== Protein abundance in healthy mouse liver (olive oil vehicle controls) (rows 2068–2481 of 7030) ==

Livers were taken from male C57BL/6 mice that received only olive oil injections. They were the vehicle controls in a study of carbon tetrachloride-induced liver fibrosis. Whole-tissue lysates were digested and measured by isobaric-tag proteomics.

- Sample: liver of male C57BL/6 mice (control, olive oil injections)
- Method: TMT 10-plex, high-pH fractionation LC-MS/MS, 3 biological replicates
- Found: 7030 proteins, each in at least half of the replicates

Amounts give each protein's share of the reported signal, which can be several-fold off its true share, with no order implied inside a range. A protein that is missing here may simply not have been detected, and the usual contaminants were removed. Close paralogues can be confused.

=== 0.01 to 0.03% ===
Alanine--tRNA ligase, mitochondrial (Aars2) [Q14CH7]; ATP-binding cassette sub-family B member 10, mitochondrial (Abcb10) [Q9JI39]; Abl interactor 1 (Abi1) [Q8CBW3]; Golgi resident protein GCP60 (Acbd3) [Q8BMP6]; 2-amino-3-carboxymuconate-6-semialdehyde decarboxylase (Acmsd) [Q8R519]; Acyl-coenzyme A thioesterase 11 (Acot11) [Q8VHQ9]; Low molecular weight phosphotyrosine protein phosphatase (Acp1) [Q9D358]; AFG1-like ATPase (Afg1l) [Q3V384]; Mitochondrial inner membrane m-AAA protease component AFG3L1 (Afg3l1) [Q920A7]; Kynurenine formamidase (Afmid) [Q8K4H1]; Arf-GAP domain and FG repeat-containing protein 1 (Agfg1) [Q8K2K6]; Protein argonaute-1 (Ago1) [Q8CJG1]; Agrin (Agrn) [A2ASQ1]; Adenylate kinase 4, mitochondrial (Ak4) [Q9WUR9]; A-kinase anchor protein 1, mitochondrial (Akap1) [O08715]; A-kinase anchor protein 8 (Akap8) [Q9DBR0]; 5-aminolevulinate synthase, non-specific, mitochondrial (Alas1) [Q8VC19]; Alpha-1,3/1,6-mannosyltransferase ALG2 (Alg2) [Q9DBE8]; Protein AMBP (Ambp) [Q07456]; E3 ubiquitin-protein ligase AMFR (Amfr) [Q9R049]; Anaphase-promoting complex subunit 5 (Anapc5) [Q8BTZ4]; Ankyrin-3 (Ank3) [G5E8K5]; Annexin A1 (Anxa1) [P10107]; RNA helicase aquarius (Aqr) [Q8CFQ3]; Serine/threonine-protein kinase A-Raf (Araf) [P04627]; Arf-GAP with Rho-GAP domain, ANK repeat and PH domain-containing protein 1 (Arap1) [Q4LDD4]; ADP-ribosylation factor 4 (Arf4) [P61750]; Rho GTPase-activating protein 17 (Arhgap17) [Q3UIA2]; Rho guanine nucleotide exchange factor 10-like protein (Arhgef10l) [A2AWP8]; E3 ubiquitin-protein ligase ARIH1 (Arih1) [Q9Z1K5].
Actin-related protein 2/3 complex subunit 5 (Arpc5) [Q9CPW4]; cAMP-regulated phosphoprotein 19 (Arpp19) [P56212]; Tether containing UBX domain for GLUT4 (Aspscr1) [Q8VBT9]; Isoaspartyl peptidase/L-asparaginase (Asrgl1) [Q8C0M9]; Autophagy-related protein 16-1 (Atg16l1) [Q8C0J2]; Sodium/potassium-transporting ATPase subunit beta-3 (Atp1b3) [P97370]; ATP synthase F(0) complex subunit f, mitochondrial (Atp5mf) [P56135]; V-type proton ATPase 116 kDa subunit a 1 (Atp6v0a1) [Q9Z1G4]; V-type proton ATPase 16 kDa proteolipid subunit c (Atp6v0c) [P63082]; V-type proton ATPase subunit D (Atp6v1d) [P57746]; Transcriptional regulator ATRX (Atrx) [Q61687]; Ataxin-10 (Atxn10) [P28658]; Zinc-alpha-2-glycoprotein (Azgp1) [Q64726]; Pre-mRNA-splicing factor SPF27 (Bcas2) [Q9D287]; Mitochondrial chaperone BCS1 (Bcs1l) [Q9CZP5]; BET1 homolog (Bet1) [O35623]; Mitotic checkpoint protein BUB3 (Bub3) [Q9WVA3]; Complement C1r-A subcomponent (C1ra/C1rb) [Q8CG16]; Complement C1s-1 subcomponent (C1s1) [Q8CG14]; Carbonic anhydrase-related protein (Ca8) [P28651]; Probable cysteine--tRNA ligase, mitochondrial (Cars2) [Q8BYM8]; Peripheral plasma membrane protein CASK (Cask) [O70589]; Coiled-coil domain-containing protein 124 (Ccdc124) [Q9D8X2]; Vacuolar fusion protein CCZ1 homolog (Ccz1) [Q8C1Y8]; Platelet glycoprotein 4 (Cd36) [Q08857]; Leukocyte surface antigen CD47 (Cd47) [Q61735]; CD81 antigen (Cd81) [P35762]; Cadherin-2 (Cdh2) [P15116]; Cadherin-5 (Cdh5) [P55284]; CDKN2A-interacting protein (Cdkn2aip) [Q8BI72].
Cysteine dioxygenase type 1 (Cdo1) [P60334]; Ceramide synthase 2 (Cers2) [Q924Z4]; Charged multivesicular body protein 2a (Chmp2a) [Q9DB34]; Charged multivesicular body protein 3 (Chmp3) [Q9CQ10]; CDGSH iron-sulfur domain-containing protein 3, mitochondrial (Cisd3) [B1AR13]; Creatine kinase B-type (Ckb) [Q04447]; Chloride channel CLIC-like protein 1 (Clcc1) [Q99LI2]; Mitochondrial disaggregase (Clpb) [Q60649]; Clusterin (Clu) [Q06890]; Protein canopy homolog 2 (Cnpy2) [Q9QXT0]; Conserved oligomeric Golgi complex subunit 3 (Cog3) [Q8CI04]; Collagen alpha-2(I) chain (Col1a2) [Q01149]; Collagen alpha-6(VI) chain (Col6a6) [Q8C6K9]; COMM domain-containing protein 10 (Commd10) [Q8JZY2]; COP9 signalosome complex subunit 5 (Cops5) [O35864]; COP9 signalosome complex subunit 6 (Cops6) [O88545]; Copine-1 (Cpne1) [Q8C166]; Carboxypeptidase Q (Cpq) [Q9WVJ3]; Cleavage and polyadenylation specificity factor subunit 2 (Cpsf2) [O35218]; Cleavage and polyadenylation specificity factor subunit 3 (Cpsf3) [Q9QXK7]; Carnitine O-acetyltransferase (Crat) [P47934]; Adapter molecule crk (Crk) [Q64010]; Crk-like protein (Crkl) [P47941]; Casein kinase I isoform alpha (Csnk1a1) [Q8BK63]; Casein kinase II subunit alpha' (Csnk2a2) [O54833]; Cleavage stimulation factor subunit 3 (Cstf3) [Q99LI7]; CBP80/20-dependent translation initiation factor (Ctif) [Q6PEE2]; Cathepsin Z (Ctsz) [Q9WUU7]; Coxsackievirus and adenovirus receptor homolog (Cxadr) [P97792]; Cytochrome P450 3A25 (Cyp3a25) [O09158].
CYFIP-related Rac1 interactor B (Cyrib) [Q921M7]; CXXC motif containing zinc binding protein (Czib) [Q8BHG2]; Small ribosomal subunit protein mS29 (Dap3) [Q9ER88]; ATP-dependent RNA helicase DDX18 (Ddx18) [Q8K363]; ATP-dependent RNA helicase DDX3X (Ddx3x) [Q62167]; Probable ATP-dependent RNA helicase DDX6 (Ddx6) [P54823]; DENN domain-containing protein 5B (Dennd5b) [A2RSQ0]; Dehydrogenase/reductase SDR family member 11 (Dhrs11) [Q3U0B3]; Protein diaphanous homolog 2 (Diaph2) [O70566]; Death-inducer obliterator 1 (Dido1) [Q8C9B9]; DnaJ homolog subfamily B member 4 (Dnajb4) [Q9D832]; Dedicator of cytokinesis protein 7 (Dock7) [Q8R1A4]; Dystonin (Dst) [Q91ZU6]; Cytoplasmic dynein 1 light intermediate chain 1 (Dync1li1) [Q8R1Q8]; Evolutionarily conserved signaling intermediate in Toll pathway, mitochondrial (Ecsit) [Q9QZH6]; Translation initiation factor eIF2B subunit epsilon (Eif2b5) [Q8CHW4]; Eukaryotic translation initiation factor 3 subunit F (Eif3f) [Q9DCH4]; ELMO domain-containing protein 2 (Elmod2) [Q8BGF6]; Elongator complex protein 2 (Elp2) [Q91WG4]; Elongator complex protein 3 (Elp3) [Q9CZX0]; ER membrane protein complex subunit 2 (Emc2) [Q9CRD2]; ER membrane protein complex subunit 3 (Emc3) [Q99KI3]; ER membrane protein complex subunit 8 (Emc8) [O70378]; Extended synaptotagmin-2 (Esyt2) [Q3TZZ7]; Exocyst complex component 3 (Exoc3) [Q6KAR6]; Exocyst complex component 4 (Exoc4) [O35382]; Ezrin (Ezr) [P26040]; Coagulation factor X (F10) [O88947]; Coagulation factor V (F5) [O88783]; Fatty acid-binding protein, intestinal (Fabp2) [P55050].
Protein FAM114A2 (Fam114a2) [Q8VE88]; Protein FAM136A (Fam136a) [Q9CR98]; Protein FAM91A1 (Fam91a1) [Q3UVG3]; Protein FAM98A (Fam98a) [Q3TJZ6]; FAST kinase domain-containing protein 2, mitochondrial (Fastkd2) [Q922E6]; Fibulin-1 (Fbln1) [Q08879]; F-box only protein 6 (Fbxo6) [Q9QZN4]; FHF complex subunit HOOK interacting protein 2A (Fhip2a) [Q8CDM8]; Mitochondrial fission 1 protein (Fis1) [Q9CQ92]; Peptidyl-prolyl cis-trans isomerase FKBP11 (Fkbp11) [Q9D1M7]; Dimethylaniline monooxygenase [N-oxide-forming] 4 (Fmo4) [Q8VHG0]; Formin-binding protein 1-like (Fnbp1l) [Q8K012]; Fibronectin type III domain-containing protein 3B (Fndc3b) [Q6NWW9]; Frataxin, mitochondrial (Fxn) [O35943]; Glucose-6-phosphatase catalytic subunit 1 (G6pc1) [P35576]; N-acetylgalactosamine-6-sulfatase (Galns) [Q571E4]; Polypeptide N-acetylgalactosaminyltransferase 2 (Galnt2) [Q6PB93]; Glycine amidinotransferase, mitochondrial (Gatm) [Q9D964]; Lysosomal acid glucosylceramidase (Gba1) [P17439]; Gem-associated protein 5 (Gemin5) [Q8BX17]; Ribosome-releasing factor 2, mitochondrial (Gfm2) [Q8R2Q4]; Glia maturation factor beta (Gmfb) [Q9CQI3]; Mannose-1-phosphate guanylyltransferase regulatory subunit alpha (Gmppa) [Q922H4]; Guanine nucleotide-binding protein G(I)/G(S)/G(T) subunit beta-2 (Gnb2) [P62880]; Guanine nucleotide-binding protein-like 1 (Gnl1) [P36916]; Golgi reassembly-stacking protein 2 (Gorasp2) [Q99JX3]; Glycerophosphocholine phosphodiesterase GPCPD1 (Gpcpd1) [Q8C0L9]; General transcription factor 3C polypeptide 1 (Gtf3c1) [Q8K284]; Guanylate cyclase soluble subunit beta-1 (Gucy1b1) [O54865]; Histone H1.5 (H1-5) [P43276].
H-2 class I histocompatibility antigen, Q10 alpha chain (H2-Q10) [P01898]; Histone H2A.V (H2az2/H2az1) [Q3THW5]; Intracellular hyaluronan-binding protein 4 (Habp4) [Q9JKS5]; Haloacid dehalogenase-like hydrolase domain-containing protein 3 (Hdhd3) [Q9CYW4]; Huntingtin-interacting protein 1 (Hip1) [Q8VD75]; Hexokinase-3 (Hk3) [Q3TRM8]; Hepatocyte nuclear factor 4-alpha (Hnf4a) [P49698]; Heterogeneous nuclear ribonucleoprotein D-like (Hnrnpdl) [Q9Z130]; Heterogeneous nuclear ribonucleoprotein H (Hnrnph1) [O35737]; 17S U2 SnRNP complex component HTATSF1 (Htatsf1) [Q8BGC0]; Interferon-activable protein 204 (Ifi204) [P0DOV2]; Inhibitor of nuclear factor kappa-B kinase subunit beta (Ikbkb) [O88351]; Phosphatidylinositol 3,4,5-trisphosphate 5-phosphatase 1 (Inpp5d) [Q9ES52]; Integrin beta-2 (Itgb2) [P11835]; Inosine triphosphate pyrophosphatase (Itpa) [Q9D892]; Intersectin-2 (Itsn2) [Q9Z0R6]; KN motif and ankyrin repeat domain-containing protein 2 (Kank2) [Q8BX02]; Importin subunit alpha-7 (Kpna6) [O35345]; Keratin, type II cytoskeletal 7 (Krt7) [Q9DCV7]; Laminin subunit alpha-5 (Lama5) [Q61001]; Probable leucine--tRNA ligase, mitochondrial (Lars2) [Q8VDC0]; Galectin-8 (Lgals8) [Q9JL15]; Lipoyl amidotransferase LIPT1, mitochondrial (Lipt1) [Q8VCM4]; LLGL scribble cell polarity complex component 2 (Llgl2) [Q3TJ91]; Large subunit GTPase 1 homolog (Lsg1) [Q3UM18]; E3 ubiquitin-protein ligase listerin (Ltn1) [Q6A009]; Putative RNA-binding protein Luc7-like 2 (Luc7l2) [Q7TNC4]; Luc7-like protein 3 (Luc7l3) [Q5SUF2]; Leucine zipper protein 1 (Luzp1) [Q8R4U7]; Cell growth-regulating nucleolar protein (Lyar) [Q08288].
Tyrosine-protein kinase Lyn (Lyn) [P25911]; Acyl-protein thioesterase 2 (Lypla2) [Q9WTL7]; Lysophospholipase-like protein 1 (Lyplal1) [Q3UFF7]; Cation-dependent mannose-6-phosphate receptor (M6pr) [P24668]; ADP-ribose glycohydrolase MACROD1 (Macrod1) [Q922B1]; Membrane-associated guanylate kinase, WW and PDZ domain-containing protein 3 (Magi3) [Q9EQJ9]; Protein mago nashi homolog (Magoh/Magohb) [P61327]; Dolichyl-diphosphooligosaccharide--protein glycosyltransferase subunit MAGT1 (Magt1) [Q9CQY5]; m-AAA protease-interacting protein 1, mitochondrial (Maip1) [Q8BHE8]; Epididymis-specific alpha-mannosidase (Man2b2) [O54782]; Alpha-mannosidase 2C1 (Man2c1) [Q91W89]; Dual specificity mitogen-activated protein kinase kinase 3 (Map2k3) [O09110]; Dual specificity mitogen-activated protein kinase kinase 4 (Map2k4) [P47809]; Mitogen-activated protein kinase 9 (Mapk9) [Q9WTU6]; MAP/microtubule affinity-regulating kinase 3 (Mark3) [Q03141]; S-adenosylmethionine synthase isoform type-2 (Mat2a) [Q3THS6]; Acyl-coenzyme A thioesterase MBLAC2 (Mblac2) [Q8BL86]; Multiple coagulation factor deficiency protein 2 homolog (Mcfd2) [Q8K5B2]; Neprilysin (Mme) [Q61391]; Large ribosomal subunit protein uL1m (Mrpl1) [Q99N96]; Large ribosomal subunit protein bL19m (Mrpl19) [Q9D338]; Large ribosomal subunit protein mL44 (Mrpl44) [Q9CY73]; Large ribosomal subunit protein bL9m (Mrpl9) [Q99N94]; Small ribosomal subunit protein mS22 (Mrps22) [Q9CXW2]; Small ribosomal subunit protein mS27 (Mrps27) [Q8BK72]; Small ribosomal subunit protein mS35 (Mrps35) [Q8BJZ4]; Small ribosomal subunit protein uS5m (Mrps5) [Q99N87]; Small ribosomal subunit protein uS7m (Mrps7) [Q80X85]; Myocardin-related transcription factor B (Mrtfb) [P59759]; Mitochondrial carrier homolog 1 (Mtch1) [Q791T5].
5-formyltetrahydrofolate cyclo-ligase (Mthfs) [Q9D110]; Translation initiation factor IF-2, mitochondrial (Mtif2) [Q91YJ5]; NADH-ubiquinone oxidoreductase chain 4 (Mtnd4) [P03911]; Protein MTSS 1 (Mtss1) [Q8R1S4]; Mevalonate kinase (Mvk) [Q9R008]; Myeloid-derived growth factor (Mydgf) [Q9CPT4]; MYG1 exonuclease (Myg1) [Q9JK81]; Unconventional myosin-Vb (Myo5b) [P21271]; Glutamine-dependent NAD(+) synthetase (Nadsyn1) [Q711T7]; Gamma-soluble NSF attachment protein (Napg) [Q9CWZ7]; RNA cytidine acetyltransferase (Nat10) [Q8K224]; N-acetyltransferase 8 (Nat8) [Q9JIY7]; Nuclear cap-binding protein subunit 1 (Ncbp1) [Q3UYV9]; BOS complex subunit NCLN (Ncln) [Q8VCM8]; Nicastrin (Ncstn) [P57716]; NADH dehydrogenase [ubiquinone] 1 alpha subcomplex subunit 2 (Ndufa2) [Q9CQ75]; NADH dehydrogenase [ubiquinone] iron-sulfur protein 5 (Ndufs5) [Q99LY9]; NADH dehydrogenase [ubiquinone] flavoprotein 3, mitochondrial (Ndufv3) [Q8BK30]; Serine/threonine-protein kinase Nek9 (Nek9) [Q8K1R7]; Neutrophilic granule protein (Ngp) [O08692]; NHL repeat-containing protein 2 (Nhlrc2) [Q8BZW8]; Protein Niban 1 (Niban1) [Q3UW53]; Nidogen-1 (Nid1) [P10493]; Protein NipSnap homolog 2 (Nipsnap2) [O55126]; Nucleoside diphosphate kinase 3 (Nme3) [Q9WV85]; Nicotinamide/nicotinic acid mononucleotide adenylyltransferase 3 (Nmnat3) [Q99JR6]; NmrA-like family domain-containing protein 1 (Nmral1) [Q8K2T1]; Nicotinamide N-methyltransferase (Nnmt) [O55239]; 28S rRNA (cytosine-C(5))-methyltransferase (Nop2) [Q922K7]; NEDD8 ultimate buster 1 (Nub1) [P54729].
Nucleobindin-2 (Nucb2) [P81117]; FMR1-interacting protein NUFIP2 (Nufip2) [Q5F2E7]; Protein numb homolog (Numb) [Q9QZS3]; Nuclear pore complex protein Nup133 (Nup133) [Q8R0G9]; Nuclear pore complex protein Nup160 (Nup160) [Q9Z0W3]; Nuclear RNA export factor 1 (Nxf1) [Q99JX7]; OCIA domain-containing protein 1 (Ociad1) [Q9CRD0]; Opioid growth factor receptor (Ogfr) [Q99PG2]; Oxysterol-binding protein-related protein 1 (Osbpl1a) [Q91XL9]; Oxidation resistance protein 1 (Oxr1) [Q4KMM3]; Paladin (Pald1) [P70261]; Palladin (Palld) [Q9ET54]; Protein mono-ADP-ribosyltransferase PARP12 (Parp12) [Q8BZ20]; Pterin-4-alpha-carbinolamine dehydratase (Pcbd1) [P61458]; Protein-L-isoaspartate O-methyltransferase domain-containing protein 1 (Pcmtd1) [P59913]; Choline-phosphate cytidylyltransferase A (Pcyt1a) [P49586]; 2',5'-phosphodiesterase 12 (Pde12) [Q3TIU4]; Protein pelota homolog (Pelo) [Q80X73]; Peroxisomal biogenesis factor 3 (Pex3) [Q9QXY9]; Prefoldin subunit 6 (Pfdn6) [Q03958]; Serine/threonine-protein kinase N2 (Pkn2) [Q8BWW9]; 85/88 kDa calcium-independent phospholipase A2 (Pla2g6) [P97819]; Putative phospholipase B-like 2 (Plbd2) [Q3TCN2]; Procollagen-lysine,2-oxoglutarate 5-dioxygenase 1 (Plod1) [Q9R0E2]; Plasmalemma vesicle-associated protein (Plvap) [Q91VC4]; Plexin-B1 (Plxnb1) [Q8CJH3]; Pyridoxine-5'-phosphate oxidase (Pnpo) [Q91XF0]; Polymerase delta-interacting protein 2 (Poldip2) [Q91VA6]; Phosphopantothenate--cysteine ligase (Ppcs) [Q8VDG5]; Protein phosphatase 1A (Ppm1a) [P49443].
Protein phosphatase 1B (Ppm1b) [P36993]; Protein phosphatase methylesterase 1 (Ppme1) [Q8BVQ5]; Protein phosphatase 1 regulatory subunit 3B (Ppp1r3b) [Q8C767]; Serine/threonine-protein phosphatase 2A catalytic subunit alpha isoform (Ppp2ca) [P63330]; Serine/threonine-protein phosphatase 6 regulatory subunit 1 (Ppp6r1) [Q7TSI3]; Peroxiredoxin-2 (Prdx2) [Q61171]; Prolargin (Prelp) [Q9JK53]; cAMP-dependent protein kinase catalytic subunit alpha (Prkaca) [P05132]; Protein arginine N-methyltransferase 1 (Prmt1) [Q9JIF0]; Prolyl-tRNA synthetase associated domain-containing protein 1 (Prorsd1) [Q9D820]; Pre-mRNA-processing factor 19 (Prpf19) [Q99KP6]; U4/U6 small nuclear ribonucleoprotein Prp3 (Prpf3) [Q922U1]; 26S proteasome non-ATPase regulatory subunit 7 (Psmd7) [P26516]; Polypyrimidine tract-binding protein 1 (Ptbp1) [P17225]; Prostaglandin G/H synthase 1 (Ptgs1) [P22437]; Tyrosine-protein phosphatase non-receptor type 12 (Ptpn12) [P35831]; Ras-related protein Rab-21 (Rab21) [P35282]; Ras-related protein Rab-9A (Rab9a) [Q9R0M6]; mRNA export factor (Rae1) [Q8C570]; Splicing factor 45 (Rbm17) [Q8JZX4]; RNA-binding protein 26 (Rbm26) [Q6NZN0]; RNA-binding protein 28 (Rbm28) [Q8CGC6]; RNA-binding protein 39 (Rbm39) [Q8VH51]; RNA-binding protein 5 (Rbm5) [Q91YE7]; RNA-binding protein 8A (Rbm8a) [Q9CWZ3]; Retinol dehydrogenase 11 (Rdh11) [Q9QYF1]; Retinol dehydrogenase 13 (Rdh13) [Q8CEE7]; Receptor expression-enhancing protein 6 (Reep6) [Q9JM62]; Receptor-interacting serine/threonine-protein kinase 1 (Ripk1) [Q60855]; E3 ubiquitin-protein ligase BRE1B (Rnf40) [Q3U319].
RNA polymerase II-associated protein 3 (Rpap3) [Q9D706]; Large ribosomal subunit protein uL15 (Rpl27a) [P14115]; Large ribosomal subunit protein eL31 (Rpl31) [P62900]; Large ribosomal subunit protein eL42 (Rpl36a) [P83882]; Large ribosomal subunit protein P2 (Rplp2) [P99027]; Regulation of nuclear pre-mRNA domain-containing protein 1B (Rprd1b) [Q9CSU0]; Small ribosomal subunit protein uS12 (Rps23) [P62267]; Ribosomal protein S6 kinase alpha-1 (Rps6ka1) [P18653]; Ribonucleoside-diphosphate reductase large subunit (Rrm1) [P07742]; Protein S100-A8 (S100a8) [P27005]; Thialysine N-epsilon-acetyltransferase (Sat2) [Q6P8J2]; Myotubularin-related protein 5 (Sbf1) [Q6ZPE2]; Secretory carrier-associated membrane protein 3 (Scamp3) [O35609]; Acyl-CoA desaturase 1 (Scd1/Scd4/Scd3) [P13516]; Sec1 family domain-containing protein 2 (Scfd2) [Q8BTY8]; N-terminal kinase-like protein (Scyl1) [Q9EQC5]; Protein transport protein Sec61 subunit beta (Sec61b) [Q9CQS8]; Septin-10 (Septin10) [Q8C650]; Alpha-1-antitrypsin 1-2 (Serpina1b) [P22599]; Pigment epithelium-derived factor (Serpinf1) [P97298]; Serpin H1 (Serpinh1) [P19324]; Splicing factor 1 (Sf1) [Q64213]; Splicing factor 3B subunit 6 (Sf3b6) [P59708]; Endophilin-A2 (Sh3gl1) [Q62419]; Protein Shroom2 (Shroom2) [A2ALU4]; Sickle tail protein (Skt) [A2AQ25]; Solute carrier family 25 member 16 (Slc25a16) [Q8C0K5]; Solute carrier family 2, facilitated glucose transporter member 2 (Slc2a2) [P14246]; Solute carrier family 22 member 18 (Slc67a1) [Q78KK3]; Sodium- and chloride-dependent betaine transporter (Slc6a12) [P31651].
Solute carrier organic anion transporter family member 1A4 (Slco1a4) [Q9EP96]; Stromal membrane-associated protein 2 (Smap2) [Q7TN29]; SWI/SNF-related matrix-associated actin-dependent regulator of chromatin subfamily A member 2 (Smarca2) [Q6DIC0]; SWI/SNF-related matrix-associated actin-dependent regulator of chromatin subfamily A member 4 (Smarca4) [Q3TKT4]; WD40 repeat-containing protein SMU1 (Smu1) [Q3UKJ7]; Small nuclear ribonucleoprotein Sm D2 (Snrpd2) [P62317]; SNW domain-containing protein 1 (Snw1) [Q9CSN1]; Sorting nexin-3 (Snx3) [O70492]; Sorting nexin-7 (Snx7) [Q9CY18]; Sorting nexin-9 (Snx9) [Q91VH2]; Son of sevenless homolog 1 (Sos1) [Q62245]; Sorcin (Sri) [Q6P069]; Signal recognition particle 14 kDa protein (Srp14) [P16254]; Signal recognition particle 9 kDa protein (Srp9) [P49962]; Serine racemase (Srr) [Q9QZX7]; Serine/arginine-rich splicing factor 5 (Srsf5) [O35326]; Serine/arginine-rich splicing factor 7 (Srsf7) [Q8BL97]; FACT complex subunit SSRP1 (Ssrp1) [Q08943]; Cohesin subunit SA-2 (Stag2) [O35638]; Signal transducing adapter molecule 1 (Stam) [P70297]; Signal-transducing adaptor protein 2 (Stap2) [Q8R0L1]; Signal transducer and activator of transcription 2 (Stat2) [Q9WVL2]; Metalloreductase STEAP3 (Steap3) [Q8CI59]; Stromal interaction molecule 1 (Stim1) [P70302]; Sulfotransferase 1B1 (Sult1b1) [Q9QWG7]; Synapse-associated protein 1 (Syap1) [Q9D5V6]; Transport and Golgi organization 2 homolog (Tango2) [P54797]; Tax1-binding protein 1 homolog (Tax1bp1) [Q3UKC1]; TBC1 domain family member 17 (Tbc1d17) [Q8BYH7]; Tubulin-specific chaperone D (Tbcd) [Q8BYA0].
FAST kinase domain-containing protein 4 (Tbrg4) [Q91YM4]; Ribosome quality control complex subunit TCF25 (Tcf25) [Q8R3L2]; Tudor domain-containing protein 3 (Tdrd3) [Q91W18]; Transcription elongation factor, mitochondrial (Tefm) [Q5SSK3]; Testis-expressed protein 2 (Tex2) [Q6ZPJ0]; Transforming growth factor-beta-induced protein ig-h3 (Tgfbi) [P82198]; Nucleolysin TIAR (Tial1) [P70318]; Mitochondrial import inner membrane translocase subunit Tim8 A (Timm8a1) [Q9WVA2]; TIP41-like protein (Tiprl) [Q8BH58]; Transmembrane protein 33 (Tmem33) [Q9CR67]; Thioredoxin-related transmembrane protein 1 (Tmx1) [Q8VBT0]; Thiamine pyrophosphokinase 1 (Tpk1) [Q9R0M5]; Translocating chain-associated membrane protein 1 (Tram1) [Q91V04]; TRIO and F-actin-binding protein (Triobp) [Q99KW3]; Translin-associated protein X (Tsnax) [Q9QZE7]; Tetratricopeptide repeat protein 39B (Ttc39b) [Q8BYY4]; Gamma-taxilin (Txlng) [Q8BHN1]; Thioredoxin (Txn) [P10639]; Splicing factor U2AF 35 kDa subunit (U2af1/U2af1l4) [Q9D883]; UDP-N-acetylhexosamine pyrophosphorylase (Uap1) [Q91YN5]; UDP-N-acetylhexosamine pyrophosphorylase-like protein 1 (Uap1l1) [Q3TW96]; NEDD8-activating enzyme E1 catalytic subunit (Uba3) [Q8C878]; SUMO-conjugating enzyme UBC9 (Ube2i) [P63280]; Ubiquitin-conjugating enzyme E2 K (Ube2k) [P61087]; Ubiquitin-protein ligase E3C (Ube3c) [Q80U95]; Ubiquitin conjugation factor E4 B (Ube4b) [Q9ES00]; UBX domain-containing protein 4 (Ubxn4) [Q8VCH8]; Ubiquitin carboxyl-terminal hydrolase 10 (Usp10) [P52479]; Ubiquitin carboxyl-terminal hydrolase 8 (Usp8) [Q80U87]; Vasodilator-stimulated phosphoprotein (Vasp) [P70460].
Vacuolar protein sorting-associated protein 29 (Vps29) [Q9QZ88]; Vitronectin (Vtn) [P29788]; von Willebrand factor (Vwf) [Q8CIZ8]; WW domain-binding protein 11 (Wbp11) [Q923D5]; WD repeat and FYVE domain-containing protein 3 (Wdfy3) [Q6VNB8]; WD repeat-containing protein 81 (Wdr81) [Q5ND34]; WD repeat-containing protein 91 (Wdr91) [Q7TMQ7]; Serine/threonine-protein kinase WNK1 (Wnk1) [P83741]; Tyrosine--tRNA ligase, mitochondrial (Yars2) [Q8BYL4]; Zyxin (Zyx) [Q62523].

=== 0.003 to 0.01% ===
Acyl-coenzyme A thioesterase 8 (Acot8) [P58137]; Acylphosphatase-1 (Acyp1) [P56376]; Biglycan (Bgn) [P28653]; DnaJ homolog subfamily B member 12 (Dnajb12) [Q9QYI4]; F-box only protein 3 (Fbxo3) [Q9DC63]; Dimethylaniline monooxygenase [N-oxide-forming] 2 (Fmo2) [Q8K2I3]; Translation factor Guf1, mitochondrial (Guf1) [Q8C3X4]; Palmdelphin (Palmd) [Q9JHU2]; Poly(rC)-binding protein 2 (Pcbp2) [Q61990]; Receptor-type tyrosine-protein phosphatase C (Ptprc) [P06800]; Reticulon-1 (Rtn1) [Q8K0T0]; THUMP domain-containing protein 1 (Thumpd1) [Q99J36]; Guanine nucleotide exchange factor VAV2 (Vav2) [Q60992]; Synaptobrevin homolog YKT6 (Ykt6) [Q9CQW1].